== Candida albicans CCT2 (CCT-beta) ==

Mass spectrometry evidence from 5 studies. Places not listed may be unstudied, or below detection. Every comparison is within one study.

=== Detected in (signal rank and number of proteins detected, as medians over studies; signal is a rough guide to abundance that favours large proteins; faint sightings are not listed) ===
cultured cells — rank 410 of 3600 (3 studies, 290 to 450)
bone marrow-derived macrophages (Mus musculus with Candida albicans) — rank 1400 of 9300 (1 study)

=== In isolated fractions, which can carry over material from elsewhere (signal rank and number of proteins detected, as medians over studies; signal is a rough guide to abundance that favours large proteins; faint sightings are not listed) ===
cultured cells, mitochondria — rank 550 of 2000 (1 study)